Title: Geranylgeranyl pyrophosphate synthase (Ggps1) in Mus musculus

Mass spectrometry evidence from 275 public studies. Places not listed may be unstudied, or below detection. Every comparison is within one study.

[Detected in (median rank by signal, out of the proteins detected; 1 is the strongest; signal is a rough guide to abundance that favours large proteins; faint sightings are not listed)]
- Hepa 1-6 cells: no. 380 of 7800 (1 study)
- primary neurons: no. 1500 of 9200 (1 study)
- neural retina: no. 1600 of 6200 (2 studies, 1500 to 1800)
- immortalized macrophages: no. 1400 of 4900 (1 study)
- peripheral nerve: no. 1200 of 2900 (1 study)
- kidney glomerulus: no. 2300 of 8800 (1 study)
- nucleus pulposus: no. 1600 of 4300 (1 study)
- subcutaneous adipose tissue: no. 2500 of 8700 (1 study)
- reticulocytes: no. 1300 of 2500 (1 study)
- cerebellum: no. 2200 of 6300 (6 studies, 1100 to 3400)
- retina: no. 1900 of 4500 (9 studies, middle half 1400 to 2200)
- pancreatic islets: no. 2200 of 5900 (3 studies, 1600 to 2500)
- ventral tegmental area: no. 1600 of 3200 (1 study)
- inhibitory forebrain neurons: no. 1800 of 3800 (1 study)
- lens fiber cells: no. 1400 of 2300 (1 study)
- forebrain: no. 2600 of 7600 (1 study)
- hypothalamus: no. 2400 of 6300 (6 studies, 1400 to 3900)
- liver sinusoidal endothelial cells: no. 2600 of 6500 (1 study)
- marginal zone B cells: no. 2300 of 4900 (1 study)
- visceral adipose tissue: no. 2600 of 6400 (2 studies, 2600 to 2700)
- splenic marginal zone B cells: no. 2300 of 4900 (1 study)
- brain: no. 2600 of 5800 (27 studies, middle half 2400 to 2900)
- sciatic nerve: no. 2700 of 6400 (5 studies, 1300 to 3800)
- thalamus: no. 3200 of 8800 (1 study)
- prefrontal cortex: no. 2600 of 5600 (4 studies, 2300 to 2700)
- cultured microglia: no. 2900 of 7000 (1 study)
- bEnd.3 cells: no. 2500 of 5300 (2 studies, 2400 to 2700)
- subcutaneous white adipose tissue: no. 2900 of 6900 (2 studies, 2600 to 3200)
- spinal cord: no. 2100 of 3500 (3 studies, 2000 to 2100)
- testis: no. 3100 of 7800 (4 studies, 2100 to 4600)
- thoracic aorta: no. 3100 of 7900 (1 study)
- ovary: no. 2900 of 6900 (2 studies, 2700 to 3100)
- mini-oocytes: no. 2800 of 6000 (1 study)
- thymus: no. 3200 of 8000 (1 study)
- BV-2 cells: no. 3000 of 7100 (2 studies, 690 to 5300)
- striatum: no. 2800 of 6100 (6 studies, 2200 to 3500)
- aorta: no. 2400 of 4600 (2 studies, 1800 to 3000)
- dentate gyrus: no. 2500 of 4700 (1 study)
- microglia: no. 2900 of 6100 (8 studies, middle half 2400 to 3500)
- cortex: no. 2700 of 5400 (2 studies, 2700 to 2800)
- cultured hippocampal neurons: no. 2500 of 4400 (1 study)
- LM3 cells: no. 2800 of 5800 (1 study)
- lens: no. 2100 of 3200 (1 study)
- spleen T cells: no. 2100 of 3300 (1 study)
- cerebral cortex: no. 3000 of 6500 (10 studies, middle half 2400 to 3600)
- BMA3.1A7 cells: no. 2800 of 5500 (1 study)
- hippocampus: no. 2700 of 5100 (22 studies, middle half 2200 to 3300)
- lymph node T cells: no. 3200 of 7000 (1 study)
- cortico-hippocampal neurons: no. 2400 of 4000 (1 study)
- hippocampal neurons: no. 3300 of 7300 (2 studies, 2000 to 4600)
- morula: no. 2500 of 4300 (2 studies, 2300 to 2800)
- RAW264.7 cells: no. 3000 of 5700 (2 studies, 2400 to 3500)
- CD4+ T cells: no. 3200 of 6600 (8 studies, middle half 2700 to 3700)
- B cells: no. 3200 of 6800 (2 studies, 3100 to 3400)
- cortical neurons: no. 2900 of 5500 (5 studies, 2300 to 4000)
- cortical astrocytes: no. 3200 of 6500 (1 study)
- adipose tissue: no. 3200 of 6500 (1 study)
- colon (Mus musculus with Citrobacter rodentium): no. 2800 of 4700 (1 study)
- forebrain excitatory neurons: no. 2800 of 4700 (1 study)
- MII oocytes: no. 2900 of 5200 (2 studies, 2600 to 3200)
- circle of Willis: no. 2600 of 4000 (1 study)
- lung fibroblasts: no. 3400 of 7100 (1 study)
- Ba/F3 cells: no. 3100 of 5700 (1 study)
- epididymal white adipose tissue: no. 3000 of 5500 (4 studies, 2600 to 3200)
- pericytes: no. 2900 of 5000 (1 study)
- right atrium: no. 3100 of 5500 (2 studies, 2900 to 3200)
- nucleus accumbens: no. 3000 of 5400 (1 study)
- cardiac outflow tract: no. 3300 of 6200 (1 study)
- T cells: no. 3200 of 6100 (3 studies, 1400 to 4100)
- spinal cord macrophages: no. 3800 of 8400 (1 study)
- embryonic cerebral cortex: no. 3300 of 6200 (2 studies, 2800 to 3700)
- corpus callosum: no. 3000 of 5100 (2 studies, 2600 to 3300)
- ML-1 cells: no. 3500 of 7000 (1 study)
- diaphragm: no. 3300 of 6100 (1 study)
- C2C12 cells: no. 3300 of 6100 (2 studies, 2600 to 4000)
- full-grown oocytes: no. 2800 of 4200 (1 study)
- brown adipose tissue: no. 3100 of 5300 (4 studies, 2300 to 3800)
- heart: no. 3200 of 5500 (9 studies, middle half 2800 to 3800)
- MutuDC cells: no. 3500 of 6400 (1 study)
- spinal cord stem cell cultures: no. 3800 of 7700 (1 study)
- N9 microglia: no. 3500 of 6300 (1 study)
- dorsal root ganglion: no. 3900 of 7900 (3 studies, 2300 to 4900)
- NIH-3T3 cells: no. 3600 of 6800 (2 studies, 3400 to 3800)
- spleen: no. 3900 of 7900 (6 studies, 2600 to 4700)
- left atrium: no. 3200 of 5300 (2 studies, 3100 to 3300)
- heart left ventricle: no. 3100 of 5000 (1 study)
- CD8+ T cells: no. 3700 of 6900 (8 studies, middle half 3200 to 3800)
- pancreatic cancer organoids: no. 3200 of 5100 (1 study)
- kidney: no. 3700 of 7100 (8 studies, middle half 2900 to 4600)
- astrocytes: no. 3700 of 6800 (2 studies, 2800 to 4500)
- colon: no. 4300 of 9400 (2 studies, 4300 to 4400)
- skeletal muscle: no. 3300 of 5600 (4 studies, 1800 to 4600)
- stomach: no. 4000 of 8000 (2 studies)
- NSC-34 cells: no. 3600 of 6300 (1 study)
- Th17 cells: no. 3500 of 6000 (1 study)
- lung: no. 3900 of 7300 (8 studies, middle half 3600 to 4300)
- embryo head: no. 3900 of 7400 (1 study)
- E0771 cells: no. 3500 of 6000 (1 study)
- late 2-cell embryo: no. 3300 of 5200 (2 studies, 3000 to 3600)
- anterior presomitic mesoderm: no. 4000 of 7500 (1 study)
- somites: no. 4000 of 7500 (1 study)
- peritoneal macrophages: no. 3800 of 6800 (1 study)
- small cell lung cancer cells: no. 3500 of 5700 (1 study)
- right ventricle: no. 3300 of 5100 (1 study)
- spleen B cells: no. 3600 of 5900 (2 studies)
- brain endothelial cells: no. 3500 of 5500 (1 study)
- immortalized bone marrow-derived macrophages: no. 3800 of 6300 (1 study)
- splenic red pulp macrophages: no. 3900 of 6400 (1 study)
- LLC cells: no. 3600 of 5500 (1 study)
- mIMCD3 cells: no. 3600 of 5400 (1 study)
- embryonic fibroblasts: no. 4100 of 6900 (9 studies, middle half 3700 to 4300)
- skin fibroblasts: no. 3600 of 5400 (1 study)
- posterior presomitic mesoderm: no. 4200 of 7400 (1 study)
- glomeruli: no. 4900 of 9700 (1 study)
- spermatocytes: no. 4100 of 7000 (1 study)
- intestine: no. 4400 of 7800 (2 studies, 4300 to 4500)
- pancreatic epithelial cells: no. 3700 of 5400 (1 study)
- gonadal white adipocytes: no. 4400 of 7600 (1 study)
- MH22a cells: no. 4000 of 6300 (1 study)
- spermatogonia: no. 4300 of 7300 (1 study)
- podocytes: no. 4300 of 7400 (1 study)
- γδT17 cells: no. 3900 of 6100 (1 study)
- fibroblasts: no. 4500 of 7900 (1 study)
- pancreas: no. 4400 of 7400 (2 studies, 4100 to 4600)
- embryonic stem cells: no. 4100 of 6400 (2 studies, 3900 to 4300)
- Th2 cells: no. 4300 of 7100 (1 study)
- B16-F10 cells: no. 4500 of 7400 (1 study)
- activated B cells: no. 4600 of 7800 (2 studies, 4500 to 4800)
- hepatoma cells: no. 4900 of 8600 (1 study)
- pluripotent stem cells: no. 4500 of 7000 (1 study)
- cytotoxic T cells: no. 4400 of 6700 (4 studies, 3600 to 4700)
- liver: no. 5100 of 8400 (4 studies, 3900 to 5600)
- round spermatids: no. 4800 of 7000 (1 study)
- bone marrow-derived macrophages: no. 5200 of 8000 (2 studies, 4900 to 5500)

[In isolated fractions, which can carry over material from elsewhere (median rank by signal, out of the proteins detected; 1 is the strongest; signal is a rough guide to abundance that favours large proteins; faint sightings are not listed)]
- blood plasma, extracellular vesicles: no. 150 of 1500 (1 study)
- hippocampus, cytosol: no. 2100 of 7800 (1 study)
- cerebral cortex, cytosol: no. 2300 of 8200 (1 study)

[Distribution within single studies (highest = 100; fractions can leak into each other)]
- 4-cell embryo 100, 8-cell embryo 82, morula 68, MII oocytes 63, down to blastocyst 33
- microglia 100, cultured microglia 89, BV-2 cells 14
- brain 100, kidney 40, liver 25
- dorsal spinal cord 100, sciatic nerve 83, dorsal root ganglion 49, paw skin 34
- fractions of neural stem cells: cytosol 100, whole 48
- fractions of 4T1 cells: motile vesicles 100, large extracellular vesicles 20, 2800 g pellet 20, small extracellular vesicles 14, down to blebbisomes 11

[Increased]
- secreted proteins in concentrated culture supernatant of mouse 9091 pancreatic cancer cells | trametinib plus nintedanib (3 days) vs untreated | 1.8x (n=3)
- secreted proteins in concentrated culture supernatant of mouse 9091 pancreatic cancer cells | trametinib plus nintedanib (7 days) vs untreated | 2.6x (n=3)
- heart tissue of mice | heterozygous Chchd10 mutant knock-in vs wild type | 1.5x (n=4)
- kidney of adult male C57Bl6 mice | 30% caloric restriction vs ad libitum feeding, both with vehicle | quantified only in restriction + vehicle (n=5)
- mouse kidney medullary (KM) cells | ethanol vs untreated, in Bbs4 knockout cells | quantified only in Bbs4 KO EtOH (n=3)
- cytoplasmic fraction of livers from 3-month-old C57BL/6 mice | hepatocyte-specific Atg7 knockout vs control | 1.6x
- sorted male germ cells from mouse testis | round spermatids vs late diplotene spermatocytes | 1.7x (n=3)

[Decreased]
- primary B cells from mouse lymph nodes, activated in culture | LPS + IL-4 stimulation vs naive | 1.8x (n=3)
- CD19+ B cells sorted from lymph nodes of adult C57BL/6 mice | LPS and IL-4 (24 h) vs naive | 1.5x (n=3)
- B cells purified from lymph nodes of adult C57BL/6 mice | anti-CD40 + IL-4 (40 h) vs naive | 2.4x (n=3)
- B cells purified from lymph nodes of adult C57BL/6 mice | anti-IgM (40 h) vs naive | 2.6x (n=3)
- B cells purified from lymph nodes of adult C57BL/6 mice | anti-IgM + anti-CD40 (40 h) vs naive | 2.6x (n=3)
- B cells purified from lymph nodes of adult C57BL/6 mice | anti-IgM + anti-CD40 + IL-4 (40 h) vs naive | 3x (n=3)
- B cells purified from lymph nodes of adult C57BL/6 mice | anti-IgM + IL-4 (40 h) vs naive | 3.1x (n=3)
- CD8 T cells from spleen of mice | Ant2 knockout vs wild type | quantified only in Wild type (n=5)
- CD8+ T cells from wild-type mice | CD3/CD28 stimulation for 48 h vs not stimulated, Foxk1 knockout | 2.4x (n=4)
- mouse embryonic stem cell-derived gastruloids | 96 h vs 0 h | 1.7x (n=3)
- intestinal epithelial cells isolated from the colon of mice | wild-type Citrobacter rodentium infection vs uninfected | 1.8x (n=2)
- mouse kidney medullary (KM) cells | ethanol vs untreated, in wild-type cells | quantified only in WT untreated (n=3)
- sorted male germ cells from mouse testis | zygotene vs leptotene spermatocytes | 2.7x (n=3)

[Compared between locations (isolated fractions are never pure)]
- extracellular vesicles from mouse 4T1 breast cancer cells | MoVes vs small EVs | 5.7x higher (n=3)
- extracellular vesicles from mouse 4T1 breast cancer cells | MoVes vs large EVs | 3.1x higher (n=3)
- Mus musculus | isolated brain endothelial cells vs full brain tissue | 1.8x lower (n=4)
- Mus musculus | dorsal spinal cord vs dorsal root ganglia | 2.1x higher (n=6)
- Mus musculus | kidney vs brain | 2.5x lower (n=2)
- Mus musculus | liver vs brain | 4x lower (n=2)
- Mus musculus nuclear extract | lung vs liver, ZT7 | quantified only in Lung ZT7 (n=3)